## guaB – Inosine-5'-monophosphate dehydrogenase, Pseudomonas putida

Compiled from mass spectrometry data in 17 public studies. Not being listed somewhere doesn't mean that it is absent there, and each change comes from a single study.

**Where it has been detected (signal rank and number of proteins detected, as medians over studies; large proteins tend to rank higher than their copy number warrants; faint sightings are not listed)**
cultured cells [#180 of 2000 (16 studies, middle half 160 to 210)]

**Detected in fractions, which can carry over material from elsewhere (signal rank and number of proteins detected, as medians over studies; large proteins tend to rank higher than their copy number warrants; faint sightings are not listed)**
cultured cells, membranes [#100 of 2400 (1 study)]

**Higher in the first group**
membrane-enriched fraction of cultured Pseudomonas putida BIRD-1 ΔaepXVW mutant cells; 2-aminoethylphosphonate as sole phosphorus source vs low phosphate: 2.3x (n=3)